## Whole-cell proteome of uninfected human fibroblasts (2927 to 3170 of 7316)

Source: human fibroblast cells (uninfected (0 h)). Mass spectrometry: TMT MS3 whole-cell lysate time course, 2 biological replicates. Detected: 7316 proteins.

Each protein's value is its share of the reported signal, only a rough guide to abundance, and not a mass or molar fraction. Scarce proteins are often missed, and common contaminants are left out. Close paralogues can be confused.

| rank | gene name | description | abundance (ppm) |
| --- | --- | --- | --- |
| 2927 | NUP35 | Nucleoporin NUP35 | 91 |
| 2928 | PRKCD | Protein kinase C delta type | 91 |
| 2929 | CIAPIN1 | Anamorsin | 91 |
| 2930 | ARRB1 | Beta-arrestin-1 | 91 |
| 2931 | KIF20A | Kinesin-like protein KIF20A | 91 |
| 2932 | SNX8 | Sorting nexin-8 | 91 |
| 2933 | RRP1 | Ribosomal RNA processing protein 1 homolog A | 91 |
| 2934 | NPC2 | NPC intracellular cholesterol transporter 2 | 90 |
| 2935 | TNPO2 | Transportin-2 | 90 |
| 2936 | ALAD | Delta-aminolevulinic acid dehydratase | 90 |
| 2937 | RUFY3 | Protein RUFY3 | 90 |
| 2938 | DNAJC1 | DnaJ homolog subfamily C member 1 | 90 |
| 2939 | COMT | Catechol O-methyltransferase | 90 |
| 2940 | ZNF598 | E3 ubiquitin-protein ligase ZNF598 | 90 |
| 2941 | USP13 | Ubiquitin carboxyl-terminal hydrolase 13 | 90 |
| 2942 | BCL10 | B-cell lymphoma/leukemia 10 | 90 |
| 2943 | TXNDC12 | Thioredoxin domain-containing protein 12 | 90 |
| 2944 | HMGA2 | High mobility group protein HMGI-C | 90 |
| 2945 | HADH | Hydroxyacyl-coenzyme A dehydrogenase, mitochondrial | 90 |
| 2946 | SF3B6 | Splicing factor 3B subunit 6 | 90 |
| 2947 | IRAG1 | Inositol 1,4,5-triphosphate receptor associated 1 | 90 |
| 2948 | ZBTB21 | Zinc finger and BTB domain-containing protein 21 | 90 |
| 2949 | H1-10 | Histone H1.10 | 90 |
| 2950 | RER1 | Protein RER1 | 90 |
| 2951 | SLC2A1 | Solute carrier family 2, facilitated glucose transporter member 1 | 90 |
| 2952 | VRK1 | Serine/threonine-protein kinase VRK1 | 90 |
| 2953 | CEBPZ | CCAAT/enhancer-binding protein zeta | 90 |
| 2954 | ZNF326 | DBIRD complex subunit ZNF326 | 90 |
| 2955 | LEO1 | RNA polymerase-associated protein LEO1 | 90 |
| 2956 | DNAJB6 | DnaJ homolog subfamily B member 6 | 90 |
| 2957 | SAMD9L | Sterile alpha motif domain-containing protein 9-like | 90 |
| 2958 | NCBP2 | Nuclear cap-binding protein subunit 2 | 90 |
| 2959 | TMX1 | Thioredoxin-related transmembrane protein 1 | 90 |
| 2960 | EIF2B4 | Translation initiation factor eIF2B subunit delta | 90 |
| 2961 | CETN2 | Centrin-2 | 90 |
| 2962 | EIF2B2 | Translation initiation factor eIF2B subunit beta | 90 |
| 2963 | ARB2A | Cotranscriptional regulator ARB2A | 90 |
| 2964 | PRCC | Proline-rich protein PRCC | 90 |
| 2965 | ASCC2 | Activating signal cointegrator 1 complex subunit 2 | 89 |
| 2966 | PRC1 | Protein regulator of cytokinesis 1 | 89 |
| 2967 | SLC16A3 | Monocarboxylate transporter 4 | 89 |
| 2968 | TM9SF2 | Transmembrane 9 superfamily member 2 | 89 |
| 2969 | STX4 | Syntaxin-4 | 89 |
| 2970 | CMBL | Carboxymethylenebutenolidase homolog | 89 |
| 2971 | LRBA | Lipopolysaccharide-responsive and beige-like anchor protein | 89 |
| 2972 | SPDL1 | Protein Spindly | 89 |
| 2973 | POGLUT1 | Protein O-glucosyltransferase 1 | 89 |
| 2974 | SMARCAL1 | SWI/SNF-related matrix-associated actin-dependent regulator of chromatin subfamily A-like protein 1 | 89 |
| 2975 | ARHGAP31 | Rho GTPase-activating protein 31 | 89 |
| 2976 | PPP1CB | Serine/threonine-protein phosphatase PP1-beta catalytic subunit | 89 |
| 2977 | COL5A3 | Collagen alpha-3(V) chain | 89 |
| 2978 | LUC7L3 | Luc7-like protein 3 | 89 |
| 2979 | FAM98B | Protein FAM98B | 89 |
| 2980 | SUMF2 | Inactive C-alpha-formylglycine-generating enzyme 2 | 89 |
| 2981 | QKI | KH domain-containing RNA-binding protein QKI | 89 |
| 2982 | GNA13 | Guanine nucleotide-binding protein subunit alpha-13 | 88 |
| 2983 | SLC4A1AP | Kanadaptin | 88 |
| 2984 | BDH2 | Dehydrogenase/reductase SDR family member 6 | 88 |
| 2985 | THOC3 | THO complex subunit 3 | 88 |
| 2986 | FUT8 | Alpha-(1,6)-fucosyltransferase | 88 |
| 2987 | MACO1 | Macoilin | 88 |
| 2988 | MOCS3 | Adenylyltransferase and sulfurtransferase MOCS3 | 88 |
| 2989 | MFN2 | Mitofusin-2 | 88 |
| 2990 | FHL3 | Four and a half LIM domains protein 3 | 88 |
| 2991 | MTA3 | Metastasis-associated protein MTA3 | 88 |
| 2992 | CSNK1A1 | Casein kinase I isoform alpha | 88 |
| 2993 | VPS33B | Vacuolar protein sorting-associated protein 33B | 88 |
| 2994 | PCCA | Propionyl-CoA carboxylase alpha chain, mitochondrial | 88 |
| 2995 | GALE | UDP-glucose 4-epimerase | 88 |
| 2996 | TRIM21 | E3 ubiquitin-protein ligase TRIM21 | 88 |
| 2997 | SLAIN2 | SLAIN motif-containing protein 2 | 88 |
| 2998 | PTPN9 | Tyrosine-protein phosphatase non-receptor type 9 | 87 |
| 2999 | SLFN11 | Schlafen family member 11 | 87 |
| 3000 | EIF2B5 | Translation initiation factor eIF2B subunit epsilon | 87 |
| 3001 | OTUD4 | OTU domain-containing protein 4 | 87 |
| 3002 | GTF3C5 | General transcription factor 3C polypeptide 5 | 87 |
| 3003 | RAB35 | Ras-related protein Rab-35 | 87 |
| 3004 | PPCS | Phosphopantothenate--cysteine ligase | 87 |
| 3005 | APRT | Adenine phosphoribosyltransferase | 87 |
| 3006 | XPO4 | Exportin-4 | 87 |
| 3007 | TRMT1L | tRNA (guanine(27)-N(2))-dimethyltransferase | 87 |
| 3008 | MOXD1 | DBH-like monooxygenase protein 1 | 87 |
| 3009 | NUDT3 | Diphosphoinositol polyphosphate phosphohydrolase 1 | 87 |
| 3010 | ARGLU1 | Arginine and glutamate-rich protein 1 | 87 |
| 3011 | RNF14 | E3 ubiquitin-protein ligase RNF14 | 87 |
| 3012 | IGF1R | Insulin-like growth factor 1 receptor | 87 |
| 3013 | HEBP1 | Heme-binding protein 1 | 87 |
| 3014 | ILVBL | 2-hydroxyacyl-CoA lyase 2 | 87 |
| 3015 | CAPN5 | Calpain-5 | 87 |
| 3016 | RAP1B | Ras-related protein Rap-1b | 87 |
| 3017 | LBR | Delta(14)-sterol reductase LBR | 87 |
| 3018 | CHMP7 | Charged multivesicular body protein 7 | 87 |
| 3019 | CYTH3 | Cytohesin-3 | 87 |
| 3020 | ARL3 | ADP-ribosylation factor-like protein 3 | 87 |
| 3021 | MIOS | GATOR2 complex protein MIOS | 87 |
| 3022 | USP16 | Ubiquitin carboxyl-terminal hydrolase 16 | 87 |
| 3023 | IDI1 | Isopentenyl-diphosphate Delta-isomerase 1 | 87 |
| 3024 | IPO8 | Importin-8 | 87 |
| 3025 | SYNPO | Synaptopodin | 87 |
| 3026 | WDR46 | WD repeat-containing protein 46 | 86 |
| 3027 | AGPAT3 | 1-acyl-sn-glycerol-3-phosphate acyltransferase gamma | 86 |
| 3028 | MFAP1 | Microfibrillar-associated protein 1 | 86 |
| 3029 | THY1 | Thy-1 membrane glycoprotein | 86 |
| 3030 | MAVS | Mitochondrial antiviral-signaling protein | 86 |
| 3031 | INCENP | Inner centromere protein | 86 |
| 3032 | EEF2K | Eukaryotic elongation factor 2 kinase | 86 |
| 3033 | NUMBL | Numb-like protein | 86 |
| 3034 | CDK13 | Cyclin-dependent kinase 13 | 86 |
| 3035 | GFUS | GDP-L-fucose synthase | 86 |
| 3036 | CAMK2B | Calcium/calmodulin-dependent protein kinase type II subunit beta | 86 |
| 3037 | PDPR | Pyruvate dehydrogenase phosphatase regulatory subunit, mitochondrial | 86 |
| 3038 | CD2BP2 | CD2 antigen cytoplasmic tail-binding protein 2 | 86 |
| 3039 | PLAU | Urokinase-type plasminogen activator | 86 |
| 3040 | PPP2R5A | Serine/threonine-protein phosphatase 2A 56 kDa regulatory subunit alpha isoform | 86 |
| 3041 | SZRD1 | SUZ RNA-binding domain-containing | 86 |
| 3042 | Q6ZSR9 | Uncharacterized protein FLJ45252 | 86 |
| 3043 | MTHFS | 5-formyltetrahydrofolate cyclo-ligase | 86 |
| 3044 | MRPS35 | Small ribosomal subunit protein mS35 | 86 |
| 3045 | GTF2E1 | General transcription factor IIE subunit 1 | 86 |
| 3046 | BCL2L13 | Bcl-2-like protein 13 | 86 |
| 3047 | CYCS | Cytochrome c | 86 |
| 3048 | NRP2 | Neuropilin-2 | 86 |
| 3049 | NAGLU | Alpha-N-acetylglucosaminidase | 86 |
| 3050 | CPPED1 | Serine/threonine-protein phosphatase CPPED1 | 86 |
| 3051 | UTP15 | U3 small nucleolar RNA-associated protein 15 homolog | 85 |
| 3052 | CEP350 | Centrosome-associated protein 350 | 85 |
| 3053 | SLC25A22 | Mitochondrial glutamate carrier 1 | 85 |
| 3054 | SDAD1 | Protein SDA1 homolog | 85 |
| 3055 | MPHOSPH10 | U3 small nucleolar ribonucleoprotein protein MPP10 | 85 |
| 3056 | QTRT1 | Queuine tRNA-ribosyltransferase catalytic subunit 1 | 85 |
| 3057 | SURF6 | Surfeit locus protein 6 | 85 |
| 3058 | HTT | Huntingtin | 85 |
| 3059 | SRR | Serine racemase | 85 |
| 3060 | GPC1 | Glypican-1 | 85 |
| 3061 | MVK | Mevalonate kinase | 85 |
| 3062 | UQCRFS1P1 | Putative cytochrome b-c1 complex subunit Rieske-like protein 1 | 85 |
| 3063 | PPP2R5C | Serine/threonine-protein phosphatase 2A 56 kDa regulatory subunit gamma isoform | 85 |
| 3064 | TWSG1 | Twisted gastrulation protein homolog 1 | 85 |
| 3065 | ARMCX2 | Armadillo repeat-containing X-linked protein 2 | 85 |
| 3066 | CKAP2 | Cytoskeleton-associated protein 2 | 85 |
| 3067 | TTC1 | Tetratricopeptide repeat protein 1 | 85 |
| 3068 | SRBD1 | S1 RNA-binding domain-containing protein 1 | 85 |
| 3069 | BRK1 | Protein BRICK1 | 85 |
| 3070 | LXN | Latexin | 85 |
| 3071 | SHCBP1 | SHC SH2 domain-binding protein 1 | 85 |
| 3072 | ILKAP | Integrin-linked kinase-associated serine/threonine phosphatase 2C | 85 |
| 3073 | KYAT3 | Kynurenine--oxoglutarate transaminase 3 | 85 |
| 3074 | MVD | Diphosphomevalonate decarboxylase | 85 |
| 3075 | UBAP2 | Ubiquitin-associated protein 2 | 85 |
| 3076 | RAB22A | Ras-related protein Rab-22A | 85 |
| 3077 | DDAH1 | N(G),N(G)-dimethylarginine dimethylaminohydrolase 1 | 85 |
| 3078 | RAPGEF6 | Rap guanine nucleotide exchange factor 6 | 85 |
| 3079 | ASAP2 | Arf-GAP with SH3 domain, ANK repeat and PH domain-containing protein 2 | 84 |
| 3080 | LZIC | Protein LZIC | 84 |
| 3081 | LARP6 | La-related protein 6 | 84 |
| 3082 | TRIM26 | Tripartite motif-containing protein 26 | 84 |
| 3083 | TNIK | TRAF2 and NCK-interacting protein kinase | 84 |
| 3084 | AARSD1 | Alanyl-tRNA editing protein Aarsd1 | 84 |
| 3085 | HDAC6 | Protein deacetylase HDAC6 | 84 |
| 3086 | EEF1E1 | Eukaryotic translation elongation factor 1 epsilon-1 | 84 |
| 3087 | ZNF609 | Zinc finger protein 609 | 84 |
| 3088 | ACY1 | Aminoacylase-1 | 84 |
| 3089 | WDR5 | WD repeat-containing protein 5 | 84 |
| 3090 | QNG1 | Queuosine 5'-phosphate N-glycosylase/hydrolase | 84 |
| 3091 | NUF2 | Kinetochore protein Nuf2 | 84 |
| 3092 | HEATR5B | HEAT repeat-containing protein 5B | 84 |
| 3093 | TKFC | Triokinase/FMN cyclase | 84 |
| 3094 | ABHD12 | Lysophosphatidylserine lipase ABHD12 | 84 |
| 3095 | PMM1 | Phosphomannomutase 1 | 84 |
| 3096 | RCL1 | RNA 3'-terminal phosphate cyclase-like protein | 84 |
| 3097 | ACSL1 | Long-chain-fatty-acid--CoA ligase 1 | 84 |
| 3098 | SCRIB | Protein scribble homolog | 84 |
| 3099 | CYB5R4 | Cytochrome b5 reductase 4 | 84 |
| 3100 | ANAPC1 | Anaphase-promoting complex subunit 1 | 84 |
| 3101 | ANAPC7 | Anaphase-promoting complex subunit 7 | 84 |
| 3102 | NOTCH1 | Neurogenic locus notch homolog protein 1 | 84 |
| 3103 | INTS12 | Integrator complex subunit 12 | 84 |
| 3104 | APBB1IP | Amyloid beta A4 precursor protein-binding family B member 1-interacting protein | 84 |
| 3105 | ZNF644 | Zinc finger protein 644 | 84 |
| 3106 | NIPSNAP3A | Protein NipSnap homolog 3A | 84 |
| 3107 | CIC | Protein capicua homolog | 84 |
| 3108 | NELFCD | Negative elongation factor C/D | 84 |
| 3109 | RPS4Y1 | Small ribosomal subunit protein eS4, Y isoform 1 | 84 |
| 3110 | CD63 | CD63 antigen | 84 |
| 3111 | KIF3A | Kinesin-like protein KIF3A | 84 |
| 3112 | EARS2 | Nondiscriminating glutamyl-tRNA synthetase EARS2, mitochondrial | 84 |
| 3113 | DENND4C | DENN domain-containing protein 4C | 83 |
| 3114 | VPS39 | Vam6/Vps39-like protein | 83 |
| 3115 | EFHD1 | EF-hand domain-containing protein D1 | 83 |
| 3116 | WIPI2 | WD repeat domain phosphoinositide-interacting protein 2 | 83 |
| 3117 | GLE1 | mRNA export factor GLE1 | 83 |
| 3118 | DNAJA1 | DnaJ homolog subfamily A member 1 | 83 |
| 3119 | MTIF2 | Translation initiation factor IF-2, mitochondrial | 83 |
| 3120 | MAPRE3 | Microtubule-associated protein RP/EB family member 3 | 83 |
| 3121 | ATOX1 | Copper transport protein ATOX1 | 83 |
| 3122 | TMED1 | Transmembrane emp24 domain-containing protein 1 | 83 |
| 3123 | TMX2 | Thioredoxin-related transmembrane protein 2 | 83 |
| 3124 | RAB32 | Ras-related protein Rab-32 | 83 |
| 3125 | NUCKS1 | Nuclear ubiquitous casein and cyclin-dependent kinase substrate 1 | 83 |
| 3126 | CBS | Cystathionine beta-synthase | 83 |
| 3127 | PI4K2A | Phosphatidylinositol 4-kinase type 2-alpha | 83 |
| 3128 | EOGT | EGF domain-specific O-linked N-acetylglucosamine transferase | 83 |
| 3129 | OSBPL11 | Oxysterol-binding protein-related protein 11 | 83 |
| 3130 | HSPA6 | Heat shock 70 kDa protein 6 | 83 |
| 3131 | NUP62 | Nuclear pore glycoprotein p62 | 83 |
| 3132 | QSOX2 | Sulfhydryl oxidase 2 | 83 |
| 3133 | CD46 | Membrane cofactor protein | 83 |
| 3134 | ARHGEF11 | Rho guanine nucleotide exchange factor 11 | 83 |
| 3135 | SLC27A1 | Long-chain fatty acid transport protein 1 | 83 |
| 3136 | ANKRD13A | Ankyrin repeat domain-containing protein 13A | 83 |
| 3137 | CWF19L1 | CWF19-like protein 1 | 83 |
| 3138 | MBOAT7 | Membrane-bound acylglycerophosphatidylinositol O-acyltransferase MBOAT7 | 83 |
| 3139 | EPN1 | Epsin-1 | 82 |
| 3140 | GPRIN1 | G protein-regulated inducer of neurite outgrowth 1 | 82 |
| 3141 | UFC1 | Ubiquitin-fold modifier-conjugating enzyme 1 | 82 |
| 3142 | DHCR24 | Delta(24)-sterol reductase | 82 |
| 3143 | N4BP1 | NEDD4-binding protein 1 | 82 |
| 3144 | CMTR1 | Cap-specific mRNA (nucleoside-2'-O-)-methyltransferase 1 | 82 |
| 3145 | METTL14 | N(6)-adenosine-methyltransferase non-catalytic subunit METTL14 | 82 |
| 3146 | ABRAXAS2 | BRISC complex subunit Abraxas 2 | 82 |
| 3147 | MORC2 | ATPase MORC2 | 82 |
| 3148 | SERPINE1 | Plasminogen activator inhibitor 1 | 82 |
| 3149 | TRIM2 | Tripartite motif-containing protein 2 | 82 |
| 3150 | TXNDC9 | Thioredoxin domain-containing protein 9 | 82 |
| 3151 | ASS1 | Argininosuccinate synthase | 82 |
| 3152 | CDKN2C | Cyclin-dependent kinase 4 inhibitor C | 82 |
| 3153 | KNOP1 | Lysine-rich nucleolar protein 1 | 82 |
| 3154 | SEPTIN4 | Septin-4 | 82 |
| 3155 | GLB1 | Beta-galactosidase | 82 |
| 3156 | TANK | TRAF family member-associated NF-kappa-B activator | 82 |
| 3157 | EPS8L2 | Epidermal growth factor receptor kinase substrate 8-like protein 2 | 82 |
| 3158 | ACSS2 | Acetyl-coenzyme A synthetase, cytoplasmic | 82 |
| 3159 | HOMER3 | Homer protein homolog 3 | 82 |
| 3160 | SH3D19 | SH3 domain-containing protein 19 | 81 |
| 3161 | MED24 | Mediator of RNA polymerase II transcription subunit 24 | 81 |
| 3162 | MEMO1 | Protein MEMO1 | 81 |
| 3163 | DCPS | m7GpppX diphosphatase | 81 |
| 3164 | NSRP1 | Nuclear speckle splicing regulatory protein 1 | 81 |
| 3165 | EXOSC3 | Exosome complex component RRP40 | 81 |
| 3166 | ESS2 | Splicing factor ESS-2 homolog | 81 |
| 3167 | PAK1IP1 | p21-activated protein kinase-interacting protein 1 | 81 |
| 3168 | MSTO1 | Protein misato homolog 1 | 81 |
| 3169 | GSDME | Gasdermin-E | 81 |
| 3170 | GK | Glycerol kinase | 81 |